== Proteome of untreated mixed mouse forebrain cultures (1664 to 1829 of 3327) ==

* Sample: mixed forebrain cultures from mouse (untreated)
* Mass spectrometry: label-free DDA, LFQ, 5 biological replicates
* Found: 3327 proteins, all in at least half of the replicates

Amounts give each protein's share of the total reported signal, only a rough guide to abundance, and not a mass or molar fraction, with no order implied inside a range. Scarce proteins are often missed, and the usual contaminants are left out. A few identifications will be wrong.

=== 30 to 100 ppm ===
{"Symbol": "Ablim1", "Accession": "Q8K4G5", "Description": "Actin-binding LIM protein 1"}
{"Symbol": "Acads", "Accession": "Q07417", "Description": "Short-chain specific acyl-CoA dehydrogenase, mitochondrial"}
{"Symbol": "Acyp1", "Accession": "P56376", "Description": "Acylphosphatase-1"}
{"Symbol": "Adcy1", "Accession": "O88444", "Description": "Adenylate cyclase type 1"}
{"Symbol": "Adcy2", "Accession": "Q80TL1", "Description": "Adenylate cyclase type 2"}
{"Symbol": "Agap3", "Accession": "Q8VHH5", "Description": "Arf-GAP with GTPase, ANK repeat and PH domain-containing protein 3"}
{"Symbol": "Agps", "Accession": "Q8C0I1", "Description": "Alkyldihydroxyacetonephosphate synthase, peroxisomal"}
{"Symbol": "Ak4", "Accession": "Q9WUR9", "Description": "Adenylate kinase 4, mitochondrial"}
{"Symbol": "Ak5", "Accession": "Q920P5", "Description": "Adenylate kinase isoenzyme 5"}
{"Symbol": "Ano10", "Accession": "Q8BH79", "Description": "Anoctamin-10"}
{"Symbol": "Anp32a/Anp32c", "Accession": "O35381", "Description": "Acidic leucine-rich nuclear phosphoprotein 32 family member A"}
{"Symbol": "Ap3m2", "Accession": "Q8R2R9", "Description": "AP-3 complex subunit mu-2"}
{"Symbol": "Arfgef2", "Accession": "A2A5R2", "Description": "Brefeldin A-inhibited guanine nucleotide-exchange protein 2"}
{"Symbol": "Arrb1", "Accession": "Q8BWG8", "Description": "Beta-arrestin-1"}
{"Symbol": "Atp1b3", "Accession": "P97370", "Description": "Sodium/potassium-transporting ATPase subunit beta-3"}
{"Symbol": "Bcs1l", "Accession": "Q9CZP5", "Description": "Mitochondrial chaperone BCS1"}
{"Symbol": "Bpnt1", "Accession": "Q9Z0S1", "Description": "3'(2'),5'-bisphosphate nucleotidase 1"}
{"Symbol": "Btf3l4", "Accession": "Q9CQH7", "Description": "Transcription factor BTF3 homolog 4"}
{"Symbol": "Cacna2d3", "Accession": "Q9Z1L5", "Description": "Voltage-dependent calcium channel subunit alpha-2/delta-3"}
{"Symbol": "Cad", "Accession": "B2RQC6", "Description": "Multifunctional protein CAD"}
{"Symbol": "Calb2", "Accession": "Q08331", "Description": "Calretinin"}
{"Symbol": "Camk1", "Accession": "Q91YS8", "Description": "Calcium/calmodulin-dependent protein kinase type 1"}
{"Symbol": "Ccar1", "Accession": "Q8CH18", "Description": "Cell division cycle and apoptosis regulator protein 1"}
{"Symbol": "Celf1", "Accession": "P28659", "Description": "CUGBP Elav-like family member 1"}
{"Symbol": "Cep170b", "Accession": "Q80U49", "Description": "Centrosomal protein of 170 kDa protein B"}
{"Symbol": "Ciapin1", "Accession": "Q8WTY4", "Description": "Anamorsin"}
{"Symbol": "Clint1", "Accession": "Q99KN9", "Description": "Clathrin interactor 1"}
{"Symbol": "Clpb", "Accession": "Q60649", "Description": "Mitochondrial disaggregase"}
{"Symbol": "Cnn3", "Accession": "Q9DAW9", "Description": "Calponin-3"}
{"Symbol": "Copb2", "Accession": "O55029", "Description": "Coatomer subunit beta'"}
{"Symbol": "Cope", "Accession": "O89079", "Description": "Coatomer subunit epsilon"}
{"Symbol": "Cops8", "Accession": "Q8VBV7", "Description": "COP9 signalosome complex subunit 8"}
{"Symbol": "Cryz", "Accession": "P47199", "Description": "Quinone oxidoreductase"}
{"Symbol": "Csnk1a1", "Accession": "Q8BK63", "Description": "Casein kinase I isoform alpha"}
{"Symbol": "Cul1", "Accession": "Q9WTX6", "Description": "Cullin-1"}
{"Symbol": "Cul5", "Accession": "Q9D5V5", "Description": "Cullin-5"}
{"Symbol": "Dctn3", "Accession": "Q9Z0Y1", "Description": "Dynactin subunit 3"}
{"Symbol": "Dhrs7", "Accession": "Q9CXR1", "Description": "Dehydrogenase/reductase SDR family member 7"}
{"Symbol": "Dnmt3a", "Accession": "O88508", "Description": "DNA (cytosine-5)-methyltransferase 3A"}
{"Symbol": "Ecpas", "Accession": "Q6PDI5", "Description": "Proteasome adapter and scaffold protein ECM29"}
{"Symbol": "Elavl2", "Accession": "Q60899", "Description": "ELAV-like protein 2"}
{"Symbol": "Elovl5", "Accession": "Q8BHI7", "Description": "Very long chain fatty acid elongase 5"}
{"Symbol": "Emc2", "Accession": "Q9CRD2", "Description": "ER membrane protein complex subunit 2"}
{"Symbol": "Emd", "Accession": "O08579", "Description": "Emerin"}
{"Symbol": "Enah", "Accession": "Q03173", "Description": "Protein enabled homolog"}
{"Symbol": "Enpp5", "Accession": "Q9EQG7", "Description": "Ectonucleotide pyrophosphatase/phosphodiesterase family member 5"}
{"Symbol": "Evl", "Accession": "P70429", "Description": "Ena/VASP-like protein"}
{"Symbol": "Fahd2a", "Accession": "Q3TC72", "Description": "Oxaloacetate tautomerase Fahd2a, mitochondrial"}
{"Symbol": "Fam171a2", "Accession": "A2A699", "Description": "Protein FAM171A2"}
{"Symbol": "Fbll1", "Accession": "Q80WS3", "Description": "RNA 2'-O-methyltransferase FBLL1"}
{"Symbol": "Fermt2", "Accession": "Q8CIB5", "Description": "Fermitin family homolog 2"}
{"Symbol": "Flnb", "Accession": "Q80X90", "Description": "Filamin-B"}
{"Symbol": "Fmr1", "Accession": "P35922", "Description": "Fragile X messenger ribonucleoprotein 1"}
{"Symbol": "Gaa", "Accession": "P70699", "Description": "Lysosomal alpha-glucosidase"}
{"Symbol": "Gabra3", "Accession": "P26049", "Description": "Gamma-aminobutyric acid receptor subunit alpha-3"}
{"Symbol": "Gart", "Accession": "Q64737", "Description": "Trifunctional purine biosynthetic protein adenosine-3"}
{"Symbol": "Gbe1", "Accession": "Q9D6Y9", "Description": "1,4-alpha-glucan-branching enzyme"}
{"Symbol": "Gcdh", "Accession": "Q60759", "Description": "Glutaryl-CoA dehydrogenase, mitochondrial"}
{"Symbol": "Golm2", "Accession": "Q6P2L7", "Description": "Protein GOLM2"}
{"Symbol": "Gorasp2", "Accession": "Q99JX3", "Description": "Golgi reassembly-stacking protein 2"}
{"Symbol": "Gpsm1", "Accession": "Q6IR34", "Description": "G-protein-signaling modulator 1"}
{"Symbol": "Grhpr", "Accession": "Q91Z53", "Description": "Glyoxylate reductase/hydroxypyruvate reductase"}
{"Symbol": "Grk2", "Accession": "Q99MK8", "Description": "Beta-adrenergic receptor kinase 1"}
{"Symbol": "Grk6", "Accession": "O70293", "Description": "G protein-coupled receptor kinase 6"}
{"Symbol": "Gucy1a2", "Accession": "F8VQK3", "Description": "Guanylate cyclase soluble subunit alpha-2"}
{"Symbol": "Gys1", "Accession": "Q9Z1E4", "Description": "Glycogen [starch] synthase, muscle"}
{"Symbol": "Hagh", "Accession": "Q99KB8", "Description": "Hydroxyacylglutathione hydrolase, mitochondrial"}
{"Symbol": "Hdgfl3", "Accession": "Q9JMG7", "Description": "Hepatoma-derived growth factor-related protein 3"}
{"Symbol": "Hnrnpul1", "Accession": "Q8VDM6", "Description": "Heterogeneous nuclear ribonucleoprotein U-like protein 1"}
{"Symbol": "Hsd17b11", "Accession": "Q9EQ06", "Description": "Estradiol 17-beta-dehydrogenase 11"}
{"Symbol": "Ipo9", "Accession": "Q91YE6", "Description": "Importin-9"}
{"Symbol": "Itm2c", "Accession": "Q91VK4", "Description": "Integral membrane protein 2C"}
{"Symbol": "Kctd12", "Accession": "Q6WVG3", "Description": "BTB/POZ domain-containing protein KCTD12"}
{"Symbol": "Kiaa0513", "Accession": "Q8R0A7", "Description": "Uncharacterized protein KIAA0513"}
{"Symbol": "Lamp1", "Accession": "P11438", "Description": "Lysosome-associated membrane glycoprotein 1"}
{"Symbol": "Larp1", "Accession": "Q6ZQ58", "Description": "La-related protein 1"}
{"Symbol": "Llgl1", "Accession": "Q80Y17", "Description": "Lethal(2) giant larvae protein homolog 1"}
{"Symbol": "Lpcat1", "Accession": "Q3TFD2", "Description": "Lysophosphatidylcholine acyltransferase 1"}
{"Symbol": "M6pr", "Accession": "P24668", "Description": "Cation-dependent mannose-6-phosphate receptor"}
{"Symbol": "Mcts1/Mcts2", "Accession": "Q9DB27", "Description": "Malignant T-cell-amplified sequence 1"}
{"Symbol": "Mecr", "Accession": "Q9DCS3", "Description": "Enoyl-[acyl-carrier-protein] reductase, mitochondrial"}
{"Symbol": "Mia3", "Accession": "Q8BI84", "Description": "Transport and Golgi organization protein 1 homolog"}
{"Symbol": "Mink1", "Accession": "Q9JM52", "Description": "Misshapen-like kinase 1"}
{"Symbol": "Mpdu1", "Accession": "Q9R0Q9", "Description": "Mannose-P-dolichol utilization defect 1 protein"}
{"Symbol": "Mpp3", "Accession": "O88910", "Description": "MAGUK p55 subfamily member 3"}
{"Symbol": "Mrpl1", "Accession": "Q99N96", "Description": "Large ribosomal subunit protein uL1m"}
{"Symbol": "Mrpl13", "Accession": "Q9D1P0", "Description": "Large ribosomal subunit protein uL13m"}
{"Symbol": "Mrpl27", "Accession": "Q99N92", "Description": "Large ribosomal subunit protein bL27m"}
{"Symbol": "Mrps7", "Accession": "Q80X85", "Description": "Small ribosomal subunit protein uS7m"}
{"Symbol": "Mydgf", "Accession": "Q9CPT4", "Description": "Myeloid-derived growth factor"}
{"Symbol": "Ndufa7", "Accession": "Q9Z1P6", "Description": "NADH dehydrogenase [ubiquinone] 1 alpha subcomplex subunit 7"}
{"Symbol": "Ndufab1", "Accession": "Q9CR21", "Description": "Acyl carrier protein, mitochondrial"}
{"Symbol": "Nf1", "Accession": "Q04690", "Description": "Neurofibromin"}
{"Symbol": "Nptx2", "Accession": "O70340", "Description": "Neuronal pentraxin-2"}
{"Symbol": "Nrdc", "Accession": "Q8BHG1", "Description": "Nardilysin"}
{"Symbol": "Nt5c", "Accession": "Q9JM14", "Description": "5'(3')-deoxyribonucleotidase, cytosolic type"}
{"Symbol": "Omg", "Accession": "Q63912", "Description": "Oligodendrocyte-myelin glycoprotein"}
{"Symbol": "Pdcd5", "Accession": "P56812", "Description": "Programmed cell death protein 5"}
{"Symbol": "Pdcd6", "Accession": "P12815", "Description": "Programmed cell death protein 6"}
{"Symbol": "Pdk2", "Accession": "Q9JK42", "Description": "[Pyruvate dehydrogenase (acetyl-transferring)] kinase isozyme 2, mitochondrial"}
{"Symbol": "Pdk3", "Accession": "Q922H2", "Description": "[Pyruvate dehydrogenase (acetyl-transferring)] kinase isozyme 3, mitochondrial"}
{"Symbol": "Pfdn2", "Accession": "O70591", "Description": "Prefoldin subunit 2"}
{"Symbol": "Pfdn6", "Accession": "Q03958", "Description": "Prefoldin subunit 6"}
{"Symbol": "Pla2g7", "Accession": "Q60963", "Description": "Platelet-activating factor acetylhydrolase"}
{"Symbol": "Plcxd3", "Accession": "Q8BLJ3", "Description": "PI-PLC X domain-containing protein 3"}
{"Symbol": "Plp1", "Accession": "P60202", "Description": "Myelin proteolipid protein"}
{"Symbol": "Pmpcb", "Accession": "Q9CXT8", "Description": "Mitochondrial-processing peptidase subunit beta"}
{"Symbol": "Poldip2", "Accession": "Q91VA6", "Description": "Polymerase delta-interacting protein 2"}
{"Symbol": "Ppp1r1b", "Accession": "Q60829", "Description": "Protein phosphatase 1 regulatory subunit 1B"}
{"Symbol": "Ppp5c", "Accession": "Q60676", "Description": "Serine/threonine-protein phosphatase 5"}
{"Symbol": "Ppp6r3", "Accession": "Q922D4", "Description": "Serine/threonine-protein phosphatase 6 regulatory subunit 3"}
{"Symbol": "Ppt1", "Accession": "O88531", "Description": "Palmitoyl-protein thioesterase 1"}
{"Symbol": "Psma5", "Accession": "Q9Z2U1", "Description": "Proteasome subunit alpha type-5"}
{"Symbol": "Ptprz1", "Accession": "B9EKR1", "Description": "Receptor-type tyrosine-protein phosphatase zeta"}
{"Symbol": "Rac3", "Accession": "P60764", "Description": "Ras-related C3 botulinum toxin substrate 3"}
{"Symbol": "Rad23b", "Accession": "P54728", "Description": "UV excision repair protein RAD23 homolog B"}
{"Symbol": "Ralb", "Accession": "Q9JIW9", "Description": "Ras-related protein Ral-B"}
{"Symbol": "Rangap1", "Accession": "P46061", "Description": "Ran GTPase-activating protein 1"}
{"Symbol": "Rasa3", "Accession": "Q60790", "Description": "Ras GTPase-activating protein 3"}
{"Symbol": "Rasal1", "Accession": "Q9Z268", "Description": "RasGAP-activating-like protein 1"}
{"Symbol": "Rer1", "Accession": "Q9CQU3", "Description": "Protein RER1"}
{"Symbol": "Rhob", "Accession": "P62746", "Description": "Rho-related GTP-binding protein RhoB"}
{"Symbol": "Rogdi", "Accession": "Q3TDK6", "Description": "Protein rogdi homolog"}
{"Symbol": "Rpl18a", "Accession": "P62717", "Description": "Large ribosomal subunit protein eL20"}
{"Symbol": "Rpl31", "Accession": "P62900", "Description": "Large ribosomal subunit protein eL31"}
{"Symbol": "Rpl38", "Accession": "Q9JJI8", "Description": "Large ribosomal subunit protein eL38"}
{"Symbol": "Rps28", "Accession": "P62858", "Description": "Small ribosomal subunit protein eS28"}
{"Symbol": "Rps5", "Accession": "P97461", "Description": "Small ribosomal subunit protein uS7"}
{"Symbol": "Ruvbl2", "Accession": "Q9WTM5", "Description": "RuvB-like 2"}
{"Symbol": "Scd2", "Accession": "P13011", "Description": "Stearoyl-CoA desaturase 2"}
{"Symbol": "Scyl2", "Accession": "Q8CFE4", "Description": "SCY1-like protein 2"}
{"Symbol": "Sec11a", "Accession": "Q9R0P6", "Description": "Signal peptidase complex catalytic subunit SEC11A"}
{"Symbol": "Sec23a", "Accession": "Q01405", "Description": "Protein transport protein Sec23A"}
{"Symbol": "Sec23ip", "Accession": "Q6NZC7", "Description": "SEC23-interacting protein"}
{"Symbol": "Sec24c", "Accession": "G3X972", "Description": "SEC24 homolog C, COPII coat complex component"}
{"Symbol": "Sh3gl1", "Accession": "Q62419", "Description": "Endophilin-A2"}
{"Symbol": "Shank1", "Accession": "D3YZU1", "Description": "SH3 and multiple ankyrin repeat domains protein 1"}
{"Symbol": "Slc16a3", "Accession": "P57787", "Description": "Monocarboxylate transporter 4"}
{"Symbol": "Snph", "Accession": "Q80U23", "Description": "Syntaphilin"}
{"Symbol": "Snrpa", "Accession": "Q62189", "Description": "U1 small nuclear ribonucleoprotein A"}
{"Symbol": "Snx1", "Accession": "Q9WV80", "Description": "Sorting nexin-1"}
{"Symbol": "Sorbs1", "Accession": "Q62417", "Description": "Sorbin and SH3 domain-containing protein 1"}
{"Symbol": "Spcs3", "Accession": "Q9D365", "Description": "Signal peptidase complex subunit 3"}
{"Symbol": "Sptb", "Accession": "P15508", "Description": "Spectrin beta chain, erythrocytic"}
{"Symbol": "Srp72", "Accession": "F8VQC1", "Description": "Signal recognition particle subunit SRP72"}
{"Symbol": "Stam", "Accession": "P70297", "Description": "Signal transducing adapter molecule 1"}
{"Symbol": "Sugt1", "Accession": "Q9CX34", "Description": "Protein SGT1 homolog"}
{"Symbol": "Sult4a1", "Accession": "P63046", "Description": "Sulfotransferase 4A1"}
{"Symbol": "Taco1", "Accession": "Q8K0Z7", "Description": "Translational activator of cytochrome c oxidase 1"}
{"Symbol": "Tanc2", "Accession": "A2A690", "Description": "Protein TANC2"}
{"Symbol": "Them6", "Accession": "Q80ZW2", "Description": "Protein THEM6"}
{"Symbol": "Tmpo", "Accession": "Q61033", "Description": "Lamina-associated polypeptide 2, isoforms alpha/zeta"}
{"Symbol": "Tpr", "Accession": "F6ZDS4", "Description": "Nucleoprotein TPR"}
{"Symbol": "Tsfm", "Accession": "Q9CZR8", "Description": "Elongation factor Ts, mitochondrial"}
{"Symbol": "Tsg101", "Accession": "Q61187", "Description": "Tumor susceptibility gene 101 protein"}
{"Symbol": "Uba5", "Accession": "Q8VE47", "Description": "Ubiquitin-like modifier-activating enzyme 5"}
{"Symbol": "Ube2d2/Ube2d3", "Accession": "P62838", "Description": "Ubiquitin-conjugating enzyme E2 D2"}
{"Symbol": "Ube3a", "Accession": "O08759", "Description": "Ubiquitin-protein ligase E3A"}
{"Symbol": "Ubqln1", "Accession": "Q8R317", "Description": "Ubiquilin-1"}
{"Symbol": "Uchl3/Uchl4", "Accession": "Q9JKB1", "Description": "Ubiquitin carboxyl-terminal hydrolase isozyme L3"}
{"Symbol": "Uchl5", "Accession": "Q9WUP7", "Description": "Ubiquitin carboxyl-terminal hydrolase isozyme L5"}
{"Symbol": "Ufd1", "Accession": "P70362", "Description": "Ubiquitin recognition factor in ER-associated degradation protein 1"}
{"Symbol": "Vps11", "Accession": "Q91W86", "Description": "Vacuolar protein sorting-associated protein 11 homolog"}
{"Symbol": "Vps18", "Accession": "Q8R307", "Description": "Vacuolar protein sorting-associated protein 18 homolog"}
{"Symbol": "Vti1a", "Accession": "O89116", "Description": "Vesicle transport through interaction with t-SNAREs homolog 1A"}
{"Symbol": "Yif1b", "Accession": "Q9CX30", "Description": "Protein YIF1B"}